Title: Protein content of the hippocampus in adult female control mice (Mus musculus) [1-248 of 2489]

Whole hippocampi were dissected from adult female mice with floxed but intact Igf-I alleles. These animals are the controls for a conditional deletion of insulin-like growth factor I in the nervous system. Brain-made IGF-I is involved in adult hippocampal neurogenesis, granule cell positioning and long-term potentiation.

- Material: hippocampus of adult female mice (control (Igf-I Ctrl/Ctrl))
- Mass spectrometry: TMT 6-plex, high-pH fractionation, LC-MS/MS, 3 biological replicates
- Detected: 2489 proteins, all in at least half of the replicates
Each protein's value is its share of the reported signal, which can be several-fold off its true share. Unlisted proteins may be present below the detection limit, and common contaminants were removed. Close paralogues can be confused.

Actb (Actin, cytoplasmic 1): 2.9%; Tuba1b (Tubulin alpha-1B chain): 1.5%; Sptan1 (Spectrin alpha chain, non-erythrocytic 1): 1.5%; Aldoa (Fructose-bisphosphate aldolase A): 1.4%; Atp1a3 (Sodium/potassium-transporting ATPase subunit alpha-3): 1.1%; Hspa8 (Heat shock cognate 71 kDa protein): 1.1%; Tubb4b (Tubulin beta-4B chain): 1.1%; Eno1 (Alpha-enolase): 1.1%; Cltc (Clathrin heavy chain 1): 1.1%; Dpysl2 (Dihydropyrimidinase-related protein 2): 0.92%; Gapdh (Glyceraldehyde-3-phosphate dehydrogenase): 0.86%; Pkm (Pyruvate kinase PKM): 0.85%.
Atp5f1a (ATP synthase F(1) complex subunit alpha, mitochondrial): 0.84%; Atp1b1 (Sodium/potassium-transporting ATPase subunit beta-1): 0.81%; Sptbn1 (Spectrin beta chain, non-erythrocytic 1): 0.8%; Camk2a (Calcium/calmodulin-dependent protein kinase type II subunit alpha): 0.79%; Mdh2 (Malate dehydrogenase, mitochondrial): 0.78%; Nsf (Vesicle-fusing ATPase): 0.76%; Dnm1 (Dynamin-1): 0.7%; Aco2 (Aconitate hydratase, mitochondrial): 0.67%; Atp5f1b (ATP synthase F(1) complex catalytic subunit beta, mitochondrial): 0.62%; Ywhae (14-3-3 protein epsilon): 0.59%; Mbp: 0.58%; Got2 (Aspartate aminotransferase, mitochondrial): 0.57%.
Camk2b (Calcium/calmodulin-dependent protein kinase type II subunit beta): 0.56%; Hk1 (Hexokinase-1): 0.56%; Slc25a4 (ADP/ATP translocase 1): 0.53%; Tpi1 (Triosephosphate isomerase): 0.53%; Syn1 (Synapsin-1): 0.51%; Cnp (2',3'-cyclic-nucleotide 3'-phosphodiesterase): 0.5%; Cfl1 (Cofilin-1): 0.49%; Hsp90aa1 (Heat shock protein HSP 90-alpha): 0.49%; Calm3/Calm2/Calm1 (Calmodulin-3): 0.48%; Pgk1 (Phosphoglycerate kinase 1): 0.46%; Stxbp1 (Syntaxin-binding protein 1): 0.45%; Basp1 (Brain acid soluble protein 1): 0.45%.
Atp6v1a (V-type proton ATPase catalytic subunit A): 0.45%; Syt1 (Synaptotagmin-1): 0.43%; Ap2b1 (AP-2 complex subunit beta): 0.42%; Ina (Alpha-internexin): 0.41%; Ywhaz (14-3-3 protein zeta/delta): 0.41%; H2bc4/H2bc18/H2bc9/… (Histone H2B type 1-C/E/G): 0.4%; Nefm (Neurofilament medium polypeptide): 0.4%; Gpi (Glucose-6-phosphate isomerase): 0.4%; Snca (Alpha-synuclein): 0.39%; Map2 (Microtubule-associated protein 2): 0.39%; Vdac1 (Non-selective voltage-gated ion channel VDAC1): 0.39%; Gnao1 (Guanine nucleotide-binding protein G(o) subunit alpha): 0.37%.
Mdh1 (Malate dehydrogenase, cytoplasmic): 0.37%; Crmp1 (Dihydropyrimidinase-related protein 1): 0.37%; Syn2 (Synapsin-2): 0.36%; Map1a (Microtubule-associated protein 1A): 0.36%; Gfap (Glial fibrillary acidic protein): 0.36%; Ckb (Creatine kinase B-type): 0.36%; Ldhb (L-lactate dehydrogenase B chain): 0.35%; Alb (Albumin): 0.34%; Hspd1 (60 kDa heat shock protein, mitochondrial): 0.33%; Tubb2a (Tubulin beta-2A chain): 0.33%; Got1 (Aspartate aminotransferase, cytoplasmic): 0.31%; Uba1 (Ubiquitin-like modifier-activating enzyme 1): 0.31%.
Ppp3ca (Protein phosphatase 3 catalytic subunit alpha): 0.31%; Cycs (Cytochrome c, somatic): 0.3%; Nefl (Neurofilament light polypeptide): 0.3%; Ppia (Peptidyl-prolyl cis-trans isomerase A): 0.29%; Tnr (Tenascin-R): 0.29%; Map1b (Microtubule-associated protein 1B): 0.29%; Glul (Glutamine synthetase): 0.29%; Vdac2 (Non-selective voltage-gated ion channel VDAC2): 0.28%; Pygb (Glycogen phosphorylase, brain form): 0.28%; Cntn1 (Contactin-1): 0.28%; Hsp90ab1 (Heat shock protein HSP 90-beta): 0.28%; Sptbn2 (Spectrin beta chain): 0.27%.
Cs (Citrate synthase, mitochondrial): 0.26%; Hnrnpa0 (Heterogeneous nuclear ribonucleoprotein A0): 0.26%; Vcp (Transitional endoplasmic reticulum ATPase): 0.26%; Ckmt1 (Creatine kinase U-type, mitochondrial): 0.26%; Amph (Amphiphysin): 0.25%; Eef1a2 (Elongation factor 1-alpha 2): 0.25%; Ap2a2 (AP-2 complex subunit alpha-2): 0.24%; Prdx5 (Peroxiredoxin-5, mitochondrial): 0.24%; Atp6v1b2 (V-type proton ATPase subunit B, brain isoform): 0.24%; H2ax (Histone H2AX): 0.23%; Nme2 (Nucleoside diphosphate kinase B): 0.23%; Pacsin1 (Protein kinase C and casein kinase substrate in neurons protein 1): 0.22%.
Hspe1 (10 kDa heat shock protein, mitochondrial): 0.22%; Tubb3 (Tubulin beta-3 chain): 0.22%; Atp1a2 (Sodium/potassium-transporting ATPase subunit alpha-2): 0.22%; Plp1 (Myelin proteolipid protein): 0.21%; Ldha (L-lactate dehydrogenase A chain): 0.21%; Sucla2 (Succinate--CoA ligase [ADP-forming] subunit beta, mitochondrial): 0.21%; Atp5po (ATP synthase peripheral stalk subunit OSCP, mitochondrial): 0.21%; Gm49601 (Septin): 0.2%; Aldoc (Fructose-bisphosphate aldolase C): 0.2%; Glud1 (Glutamate dehydrogenase 1, mitochondrial): 0.2%; Gdi1 (Rab GDP dissociation inhibitor alpha): 0.2%; Calr (Calreticulin): 0.2%.
Gstm1 (Glutathione S-transferase Mu 1): 0.2%; Tkt (Transketolase): 0.2%; Idh3a (Isocitrate dehydrogenase [NAD] subunit alpha, mitochondrial): 0.2%; Mapt (Microtubule-associated protein tau): 0.2%; Arpc1a (Actin-related protein 2/3 complex subunit 1A): 0.2%; Pfkm (ATP-dependent 6-phosphofructokinase, muscle type): 0.19%; Ank2 (Ankyrin-2): 0.19%; Atp2b2 (Plasma membrane calcium-transporting ATPase 2): 0.19%; Eno2 (Gamma-enolase): 0.19%; Ncam1 (Neural cell adhesion molecule 1): 0.19%; Pdgfrb (Platelet-derived growth factor receptor beta): 0.19%; Uqcrc2 (Cytochrome b-c1 complex subunit 2, mitochondrial): 0.19%.
Dlat (Dihydrolipoyllysine-residue acetyltransferase component of pyruvate dehydrogenase complex, mitochondrial): 0.18%; Actn1 (Alpha-actinin-1): 0.18%; Prdx2 (Peroxiredoxin-2): 0.18%; Clta (Clathrin light chain A): 0.18%; Synj1 (Synaptojanin-1): 0.18%; Dync1h1 (Cytoplasmic dynein 1 heavy chain 1): 0.18%; Hspa4 (Heat shock 70 kDa protein 4): 0.18%; Map2k1 (Dual specificity mitogen-activated protein kinase kinase 1): 0.18%; Crym (Ketimine reductase mu-crystallin): 0.18%; Epb41l3 (Band 4.1-like protein 3): 0.17%; Ahcyl1 (S-adenosylhomocysteine hydrolase-like protein 1): 0.17%; Prdx6 (Peroxiredoxin-6): 0.17%.
Sh3gl2 (Endophilin-A1): 0.17%; Immt (MICOS complex subunit Mic60): 0.17%; Wdr1 (WD repeat-containing protein 1): 0.17%; Hpca (Neuron-specific calcium-binding protein hippocalcin): 0.17%; Ywhah (14-3-3 protein eta): 0.17%; Septin7 (Septin-7): 0.17%; Atp6v0d1 (V-type proton ATPase subunit d 1): 0.17%; Dld (Dihydrolipoyl dehydrogenase, mitochondrial): 0.17%; Hspa12a (Heat shock 70 kDa protein 12A): 0.17%; Ywhag (14-3-3 protein gamma): 0.17%; Uchl1 (Ubiquitin carboxyl-terminal hydrolase isozyme L1): 0.16%; Prkcg (Protein kinase C gamma type): 0.16%.
Slc1a2 (Excitatory amino acid transporter 2): 0.16%; Tpm3 (Tropomyosin 3, gamma): 0.16%; H3-3a/H3-5/H3c2/… (Histone H3.3): 0.16%; Coro1a (Coronin-1A): 0.16%; Idh3b (Isocitrate dehydrogenase): 0.16%; Prdx1 (Peroxiredoxin-1): 0.16%; Slc25a12 (Electrogenic aspartate/glutamate antiporter SLC25A12, mitochondrial): 0.16%; Map6 (Microtubule-associated protein 6): 0.16%; H4c1 (Histone H4): 0.16%; Atp6v1e1 (V-type proton ATPase subunit E 1): 0.15%; Vsnl1 (Visinin-like protein 1): 0.15%; Ca2 (Carbonic anhydrase 2): 0.15%.
Tppp (Tubulin polymerization-promoting protein): 0.15%; Gnb2 (Guanine nucleotide-binding protein G(I)/G(S)/G(T) subunit beta-2): 0.15%; Fscn1 (Fascin): 0.15%; Snap91 (Clathrin coat assembly protein AP180): 0.15%; Ap2m1 (AP-2 complex subunit mu): 0.15%; Pgam1 (Phosphoglycerate mutase 1): 0.15%; Dnm1l (Dynamin-1-like protein): 0.15%; Hnrnpa2b1 (Heterogeneous nuclear ribonucleoproteins A2/B1): 0.14%; Uqcrc1 (Cytochrome b-c1 complex subunit 1, mitochondrial): 0.14%; Cadps (Calcium-dependent secretion activator 1): 0.14%; Ndufs1 (NADH-ubiquinone oxidoreductase 75 kDa subunit, mitochondrial): 0.14%; Ap2s1 (AP-2 complex subunit sigma): 0.14%.
Ap2a1 (AP-2 complex subunit alpha-1): 0.14%; Park7 (Parkinson disease protein 7 homolog): 0.14%; Ncdn (Neurochondrin): 0.14%; Cpne6 (Copine-6): 0.14%; Cox6b1 (Cytochrome c oxidase subunit 6B1): 0.14%; Cox5a (Cytochrome c oxidase subunit 5A, mitochondrial): 0.14%; Pdha1 (Pyruvate dehydrogenase E1 component subunit alpha, somatic form, mitochondrial): 0.14%; Ogdh (2-oxoglutarate dehydrogenase complex component E1): 0.14%; Cand1 (Cullin-associated NEDD8-dissociated protein 1): 0.13%; Bin1 (Myc box-dependent-interacting protein 1): 0.13%; Pebp1 (Phosphatidylethanolamine-binding protein 1): 0.13%; Dbi (Acyl-CoA-binding protein): 0.13%.
Hnrnpk (Heterogeneous nuclear ribonucleoprotein K): 0.13%; Slc25a5 (ADP/ATP translocase 2): 0.13%; Dmxl2 (DmX-like protein 2): 0.13%; Acat1 (Acetyl-CoA acetyltransferase, mitochondrial): 0.13%; Fh (Fumarate hydratase, mitochondrial): 0.13%; Gpm6a (Neuronal membrane glycoprotein M6-a): 0.13%; Ywhaq (14-3-3 protein theta): 0.13%; Gap43 (Neuromodulin): 0.13%; Camkv (CaM kinase-like vesicle-associated protein): 0.13%; Cap1 (Adenylyl cyclase-associated protein 1): 0.13%; Npepps (Puromycin-sensitive aminopeptidase): 0.13%; Oxr1 (Oxidation resistance protein 1): 0.13%.
Uba52/Rps27a/Ubb/… (Ubiquitin-ribosomal protein eL40 fusion protein): 0.12%; Eef2 (Elongation factor 2): 0.12%; Gdi2 (Rab GDP dissociation inhibitor beta): 0.12%; Pdia3 (Protein disulfide-isomerase A3): 0.12%; Sod2 (Superoxide dismutase [Mn], mitochondrial): 0.12%; Rab3a (Ras-related protein Rab-3A): 0.12%; Stx1b (Syntaxin-1B): 0.12%; Gstp1/Gstp2 (Glutathione S-transferase P 1): 0.12%; Acot7 (Cytosolic acyl coenzyme A thioester hydrolase): 0.12%; Atp1a1 (Sodium/potassium-transporting ATPase subunit alpha-1): 0.12%; Gda (Guanine deaminase): 0.12%; Atp6v0a1 (V-type proton ATPase 116 kDa subunit a 1): 0.12%.
Gpd2 (Glycerol-3-phosphate dehydrogenase, mitochondrial): 0.11%; Dlst (Dihydrolipoyllysine-residue succinyltransferase component of 2-oxoglutarate dehydrogenase complex, mitochondrial): 0.11%; Sod1 (Superoxide dismutase [Cu-Zn]): 0.11%; Eef1g (Elongation factor 1-gamma): 0.11%; Aldh5a1 (Succinate-semialdehyde dehydrogenase, mitochondrial): 0.11%; Cct8 (T-complex protein 1 subunit theta): 0.11%; Napg (Gamma-soluble NSF attachment protein): 0.11%; Napb (Beta-soluble NSF attachment protein): 0.11%; Vdac3 (Non-selective voltage-gated ion channel VDAC3): 0.11%; Glo1 (Lactoylglutathione lyase): 0.11%; Ppp2r1a (Serine/threonine-protein phosphatase 2A 65 kDa regulatory subunit A alpha isoform): 0.11%; Plec (Plectin): 0.11%.
Sncb (Beta-synuclein): 0.11%; Snap25 (Synaptosomal-associated protein 25): 0.11%; Rtn1 (Reticulon-1): 0.11%; Pura (Transcriptional activator protein Pur-alpha): 0.11%; Stmn1 (Stathmin): 0.11%; Stip1 (Stress-induced-phosphoprotein 1): 0.11%; Nrgn (Neurogranin): 0.1%; Mapk1 (Mitogen-activated protein kinase 1): 0.1%; Uqcrfs1 (Cytochrome b-c1 complex subunit Rieske, mitochondrial): 0.1%; Ptprz1 (Receptor-type tyrosine-protein phosphatase zeta): 0.1%; Cotl1 (Coactosin-like protein): 0.1%; Mif (Macrophage migration inhibitory factor): 0.1%.
Syp (Synaptophysin): 0.099%; Atp5f1c (ATP synthase F(1) complex subunit gamma, mitochondrial): 0.098%; Ppp3r1 (Calcineurin subunit B type 1): 0.097%; Hnrnpu (Heterogeneous nuclear ribonucleoprotein U): 0.097%; Cltb (Clathrin light chain B): 0.096%; Ndrg2 (Protein NDRG2): 0.096%; Cplx2 (Complexin-2): 0.095%; Slc12a5 (Solute carrier family 12 member 5): 0.094%; Taldo1 (Transaldolase): 0.094%; Cbr1 (Carbonyl reductase [NADPH] 1): 0.094%; Hapln1 (Hyaluronan and proteoglycan link protein 1): 0.094%; Rab1a (small monomeric GTPase): 0.093%.
Hspa9 (Stress-70 protein, mitochondrial): 0.093%; Tufm (Elongation factor Tu, mitochondrial): 0.093%; Bcan (Brevican core protein): 0.092%; Gpm6b (Neuronal membrane glycoprotein M6-b): 0.091%; Myo5a (Unconventional myosin-Va): 0.091%; Atp6v1c1 (V-type proton ATPase subunit C 1): 0.091%; Septin3 (Neuronal-specific septin-3): 0.091%; Abat (4-aminobutyrate aminotransferase, mitochondrial): 0.091%; Capzb (F-actin-capping protein subunit beta): 0.09%; Myh10 (Myosin-10): 0.09%; Tagln3 (Transgelin-3): 0.09%; Mapre3 (Microtubule-associated protein RP/EB family member 3): 0.09%.
Ndufa4 (Cytochrome c oxidase subunit NDUFA4): 0.089%; Atp6v1h (V-type proton ATPase subunit H): 0.089%; Anxa5 (Annexin A5): 0.089%; Tcp1 (T-complex protein 1 subunit alpha): 0.089%; Pgm1 (Phosphoglucomutase-1): 0.089%; Atp2b1 (Plasma membrane calcium-transporting ATPase 1): 0.088%; Slc25a3 (Solute carrier family 25 member 3): 0.088%; Ppp2ca (Serine/threonine-protein phosphatase 2A catalytic subunit alpha isoform): 0.088%.

Neuronal and synaptic machinery is prominent among the most abundant proteins, including the Na+/K+-ATPase alpha-3 and beta-1 subunits, CaMKII alpha and beta, N-ethylmaleimide-sensitive factor, dynamin-1 and synaptotagmin-1. Abundant cytoskeletal, glycolytic and mitochondrial proteins sit alongside them. Hemoglobin subunits are among the leading proteins, a sign of blood in the tissue.